**Mus musculus Flnc – Filamin-C [Q8VHX6] (entries 1 to 213 of 426)**

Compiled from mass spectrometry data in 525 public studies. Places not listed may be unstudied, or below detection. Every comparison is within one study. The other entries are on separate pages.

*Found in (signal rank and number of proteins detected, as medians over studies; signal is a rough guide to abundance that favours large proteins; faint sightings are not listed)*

- flexor digitorum brevis muscle; no. 7 of 1700 (1 study)
- diaphragm; no. 14 of 6100 (1 study)
- ML-1 cells; no. 24 of 7000 (1 study)
- muscle satellite cells; no. 16 of 2700 (1 study)
- podocytes; no. 31 of 7400 (1 study)
- pericytes; no. 40 of 5000 (1 study)
- MH22a cells; no. 56 of 6300 (1 study)
- C2C12 cells; no. 52 of 4900 (3 studies, 31 to 110)
- NSC-34 cells; no. 64 of 6300 (1 study)
- KP-1 cells; no. 51 of 3600 (1 study)
- skeletal muscle fibers; no. 33 of 1500 (3 studies, 20 to 49)
- muscle; no. 51 of 3500 (3 studies, 36 to 68)
- lung fibroblasts; no. 74 of 7100 (1 study)
- CLU177 cells; no. 57 of 4100 (1 study)
- muscle-tendon junction; no. 53 of 3400 (1 study)
- plantaris muscle; no. 16 of 300 (1 study)
- TtT/GF cells; no. 42 of 2000 (1 study)
- kidney glomerulus; no. 98 of 8800 (1 study)
- extensor digitorum longus muscle; no. 69 of 3400 (2 studies, 25 to 110)
- triceps brachii muscle; no. 53 of 2000 (1 study)
- E0771 cells; no. 92 of 6000 (1 study)
- colon; no. 68 of 3300 (12 studies, middle half 56 to 140)
- large intestine; no. 100 of 7300 (1 study)
- embryonic heart ventricle; no. 27 of 500 (1 study)
- colon (Mus musculus with Citrobacter rodentium); no. 88 of 4700 (1 study)
- soleus muscle; no. 70 of 2700 (9 studies, middle half 47 to 74)
- C2C12 myotubes; no. 82 of 3700 (4 studies, 24 to 200)
- skeletal muscle; no. 82 of 3200 (17 studies, middle half 36 to 140)
- intestinal smooth muscle; no. 45 of 960 (1 study)
- MPC3 cells; no. 87 of 2500 (1 study)
- back skin; no. 100 of 3600 (1 study)
- iKras PDAC cells; no. 130 of 5100 (1 study)
- NIH-3T3 cells; no. 110 of 3900 (7 studies, 54 to 530)
- pancreatic cancer cells; no. 150 of 7100 (1 study)
- cecum; no. 120 of 4200 (1 study)
- muscle stem cells; no. 140 of 5900 (2 studies, 100 to 180)
- primary myoblasts; no. 140 of 5000 (2 studies, 57 to 220)
- tenocytes; no. 160 of 6200 (1 study)
- embryo head; no. 180 of 7400 (1 study)
- femur; no. 180 of 6200 (1 study)
- C2C12 myoblasts; no. 94 of 1700 (1 study)
- forepaw; no. 140 of 3500 (1 study)
- heart left ventricle; no. 120 of 2500 (8 studies, middle half 52 to 180)
- cardiac outflow tract; no. 190 of 6200 (1 study)
- superior mesenteric artery; no. 120 of 2400 (1 study)
- gastrocnemius muscle; no. 110 of 2300 (8 studies, middle half 110 to 120)
- tibialis anterior muscle; no. 110 of 1900 (4 studies, 42 to 130)
- MC3T3 cells; no. 55 of 480 (1 study)
- embryonic fibroblasts; no. 170 of 4700 (23 studies, middle half 110 to 290)
- rectus femoris muscle; no. 130 of 2700 (1 study)
- cortical astrocytes; no. 160 of 3900 (2 studies, 9 to 310)
- tail tendon; no. 120 of 2300 (1 study)
- bEnd.3 cells; no. 190 of 5300 (2 studies, 40 to 340)
- glomeruli; no. 260 of 9700 (1 study)
- left atrium; no. 200 of 5300 (2 studies, 140 to 250)
- right atrium; no. 210 of 5500 (2 studies, 110 to 300)
- calvarial osteoblasts; no. 200 of 4800 (1 study)
- hippocampal slice culture; no. 120 of 1800 (1 study)
- heart; no. 180 of 3300 (37 studies, middle half 85 to 310)
- thoracic aorta; no. 210 of 4400 (2 studies, 96 to 320)
- left ventricle; no. 240 of 4600 (7 studies, 89 to 320)
- LM3 cells; no. 280 of 5800 (1 study)
- quadriceps muscle; no. 210 of 3100 (3 studies, 19 to 440)
- fibroblasts; no. 260 of 4800 (1 study)
- Pfa1 embryonic fibroblasts; no. 170 of 1900 (1 study)
- mIMCD-3 cells; no. 280 of 5100 (2 studies, 130 to 440)
- Pfa1 cells; no. 260 of 4100 (1 study)
- right ventricle; no. 280 of 4800 (4 studies, 160 to 380)
- calvaria; no. 280 of 4600 (1 study)
- aortic root; no. 210 of 2400 (1 study)
- stomach; no. 390 of 7700 (3 studies, 130 to 410)
- distal colon; no. 360 of 6000 (1 study)
- heart infarct border zone; no. 250 of 2900 (1 study)
- KPK cells; no. 290 of 3700 (1 study)
- cerebral microvessels; no. 230 of 2300 (1 study)
- tendon; no. 270 of 3000 (2 studies, 96 to 440)
- 3T3-L1 adipocytes; no. 270 of 3000 (1 study)
- forearm bone; no. 400 of 6400 (1 study)
- MEF cells; no. 360 of 5100 (1 study)
- hepatoma cells; no. 470 of 8600 (1 study)
- aortic arch; no. 230 of 1900 (2 studies, 64 to 400)
- pelvis; no. 460 of 6100 (1 study)
- pancreatic epithelial cells; no. 490 of 5400 (1 study)
- jejunum; no. 490 of 5400 (3 studies, 170 to 1200)
- small intestine; no. 500 of 5200 (3 studies, 460 to 560)
- cortical cultures (Mus musculus with Human alphaherpesvirus 1); no. 460 of 4100 (1 study)
- renal proximal tubule cells; no. 330 of 2000 (1 study)
- aorta; no. 450 of 3600 (5 studies, 72 to 710)
- granulosa cells; no. 440 of 3200 (1 study)
- pulmonary artery smooth muscle cells; no. 380 of 2200 (1 study)
- cardiomyocytes; no. 330 of 1600 (4 studies, 73 to 390)
- intestine; no. 670 of 6000 (4 studies, 230 to 1800)
- neural progenitor cells; no. 610 of 4600 (2 studies, 440 to 790)
- spinal cord neural stem cells; no. 660 of 5400 (1 study)
- skin; no. 470 of 2600 (4 studies, 240 to 920)
- lymph node fibroblastic reticular cells; no. 480 of 2800 (1 study)
- bone marrow; no. 720 of 6200 (3 studies, 520 to 2100)
- macrophages; no. 680 of 5500 (2 studies, 290 to 1100)
- ovary; no. 780 of 6900 (2 studies, 170 to 1400)
- cortical cultures; no. 490 of 2700 (2 studies, 360 to 620)
- proximal colon; no. 740 of 5900 (1 study)
- back skin dermis; no. 420 of 1900 (1 study)
- hepatocellular carcinoma tumor; no. 320 of 1100 (1 study)
- AML12 cells; no. 620 of 4100 (3 studies, 190 to 910)
- ear dermis; no. 430 of 2000 (1 study)
- ileum; no. 400 of 1600 (3 studies, 190 to 950)
- CD8+ T cells; no. 850 of 7100 (5 studies, 670 to 5500)
- blood plasma; no. 500 of 2400 (1 study)
- saliva; no. 530 of 2700 (1 study)
- ileum (Mus musculus with Schistosoma mansoni); no. 340 of 1100 (1 study)
- bone marrow-derived macrophages; no. 830 of 6400 (4 studies, 220 to 3000)
- reprogrammed hepatocytes; no. 650 of 3800 (1 study)
- urine; no. 380 of 1300 (2 studies)
- intestinal crypt (Paneth cell-enriched); no. 340 of 1000 (1 study)
- small cell lung cancer cells; no. 820 of 5700 (1 study)
- visceral adipose tissue; no. 890 of 6300 (2 studies, 490 to 1300)
- head; no. 850 of 5800 (1 study)
- subcutaneous adipose tissue; no. 900 of 6200 (2 studies, 84 to 1700)
- adipose tissue; no. 950 of 6500 (1 study)
- blood myeloid cells; no. 930 of 6000 (1 study)
- Neuro-2a cells; no. 870 of 5200 (4 studies, 370 to 1000)
- lung adenocarcinoma cells; no. 940 of 5500 (1 study)
- cecal submucosal edema; no. 590 of 2100 (1 study)
- sciatic nerve; no. 960 of 5500 (6 studies, 440 to 1600)
- gonadal adipose tissue; no. 1100 of 6400 (1 study)
- small mesenteric artery; no. 430 of 1100 (1 study)
- pancreatic cancer organoids; no. 990 of 5100 (1 study)
- embryo; no. 1000 of 5400 (2 studies, 770 to 1300)
- paw skin; no. 1200 of 6900 (2 studies, 990 to 1300)
- subcutaneous white adipose tissue; no. 1100 of 6100 (3 studies, 980 to 1500)
- forebrain; no. 1200 of 7600 (1 study)
- lung; no. 1100 of 6000 (16 studies, middle half 840 to 1900)
- cortical projection neurons; no. 550 of 1400 (1 study)
- lung tumor-derived cells; no. 690 of 2000 (1 study)
- cortico-hippocampal neurons; no. 960 of 3800 (1 study)
- dorsal root ganglion; no. 1400 of 7900 (3 studies, 850 to 2700)
- posterior presomitic mesoderm; no. 1400 of 7400 (1 study)
- cardiac endothelial cells; no. 740 of 2100 (1 study)
- Hepa 1-6 cells; no. 1400 of 7800 (1 study)
- intestinal crypts; no. 1000 of 3800 (2 studies, 960 to 1000)
- colon epithelial cells; no. 1100 of 4700 (3 studies, 110 to 2900)
- mammary tumor cells; no. 890 of 2800 (2 studies, 690 to 1100)
- BV-2 cells; no. 1100 of 4300 (4 studies, 470 to 2200)
- retinal progenitor cells; no. 1200 of 4700 (1 study)
- prostate; no. 980 of 3100 (2 studies, 840 to 1100)
- neocortex; no. 1300 of 5100 (1 study)
- gonadal white adipocytes; no. 1600 of 7600 (1 study)
- cancer-associated fibroblasts; no. 1400 of 5500 (1 study)
- middle cerebral artery; no. 620 of 1100 (1 study)
- epididymal white adipose tissue; no. 1400 of 5500 (4 studies, 350 to 2200)
- suprachiasmatic nucleus; no. 760 of 1500 (1 study)
- kidney medullary cells; no. 1300 of 4200 (1 study)
- embryonic stem cells; no. 1400 of 5000 (14 studies, middle half 860 to 2800)
- intestinal villus; no. 660 of 1000 (1 study)
- midbrain; no. 1500 of 5100 (1 study)
- somites; no. 1800 of 7500 (1 study)
- hepatocytes; no. 1800 of 7100 (2 studies, 760 to 2700)
- testis; no. 1800 of 7200 (3 studies, 520 to 2300)
- kidney tubules; no. 1700 of 6100 (2 studies, 640 to 2700)
- astrocytes; no. 1800 of 6800 (2 studies, 54 to 3500)
- glomerulus; no. 1700 of 6200 (4 studies, 410 to 2700)
- circle of Willis; no. 1400 of 4000 (1 study)
- anterior presomitic mesoderm; no. 1900 of 7500 (1 study)
- brown adipose tissue; no. 1500 of 4500 (10 studies, middle half 890 to 1700)
- kidney; no. 1800 of 6700 (10 studies, middle half 1400 to 2000)
- cortical GFP-negative cells; no. 1400 of 3900 (2 studies, 1100 to 1800)
- spleen; no. 2000 of 7800 (8 studies, middle half 780 to 3300)
- microglia; no. 1800 of 6000 (5 studies, 280 to 3400)
- spinal cord; no. 1300 of 3300 (5 studies, 900 to 1600)
- alveolar macrophages; no. 1500 of 4000 (1 study)
- lineage-negative bone marrow cells; no. 1500 of 4000 (1 study)
- neuroblastoma tumor; no. 2200 of 8200 (2 studies, 2000 to 2500)
- thymus; no. 2200 of 7900 (2 studies, 600 to 3800)
- bone marrow neutrophils; no. 1600 of 4000 (3 studies, 1100 to 2100)
- blastocyst; no. 1900 of 5200 (2 studies, 1800 to 2000)
- spermatogonia; no. 2000 of 5900 (2 studies, 1400 to 2600)
- BMA3.1A7 cells; no. 2000 of 5500 (1 study)
- cerebrospinal fluid; no. 1300 of 2400 (2 studies, 1200 to 1400)
- mammary xenograft tumor (Homo sapiens with Mus musculus); no. 2400 of 8100 (1 study)
- reticulocytes; no. 1200 of 2000 (1 study)
- nucleus pulposus; no. 1800 of 4300 (1 study)
- liver; no. 2100 of 5700 (34 studies, middle half 1200 to 3300)
- hematopoietic progenitor cells; no. 2300 of 6600 (1 study)
- cortical neurons; no. 2500 of 6900 (3 studies, 2300 to 4500)
- cultured microglia; no. 2500 of 7000 (1 study)
- immortalized bone marrow-derived macrophages; no. 2200 of 5100 (1 study)
- pancreatic ductal adenocarcinoma xenograft (Homo sapiens with Mus musculus); no. 1600 of 2800 (1 study)
- pancreas; no. 2600 of 7000 (3 studies, 920 to 3800)
- intestinal epithelial cells; no. 2700 of 7300 (1 study)
- bone marrow inflammatory monocytes; no. 2600 of 6700 (1 study)
- colon epithelium (Mus musculus with Citrobacter rodentium); no. 2600 of 6300 (1 study)
- gastruloids; no. 2300 of 5000 (1 study)
- lens; no. 1800 of 3100 (2 studies, 1800 to 1900)
- CGR8 cells; no. 2700 of 6000 (1 study)
- CD4+ T cells; no. 3000 of 7600 (2 studies, 2800 to 3200)
- peripheral nerve; no. 1900 of 2900 (1 study)
- blood progenitor cells; no. 3200 of 8300 (1 study)
- cerebral cortex; no. 2900 of 6800 (3 studies, 2600 to 5100)
- T cells; no. 2300 of 4000 (1 study)
- lung tumor; no. 2900 of 5500 (1 study)
- brain endothelial cells; no. 3400 of 7200 (1 study)
- thalamus; no. 3800 of 8800 (1 study)
- neural stem cells; no. 3200 of 6000 (2 studies, 1000 to 5300)
- hypothalamus; no. 2900 of 4800 (2 studies, 1900 to 3900)
- frontal cortex; no. 3100 of 5400 (2 studies, 2000 to 4300)
- retina; no. 3800 of 7300 (1 study)
- striatum; no. 3500 of 6100 (4 studies, 2000 to 3700)
- hippocampus; no. 3700 of 6600 (9 studies, middle half 2300 to 4500)
- brain; no. 4000 of 7200 (12 studies, middle half 2700 to 4200)
- cortex; no. 4000 of 6700 (1 study)
- cerebellum; no. 4000 of 6300 (4 studies, 3100 to 4800)
- IMG microglial cells; no. 4700 of 7700 (2 studies, 4600 to 4700)
- hippocampal neurons; no. 4800 of 7300 (2 studies, 4000 to 5600)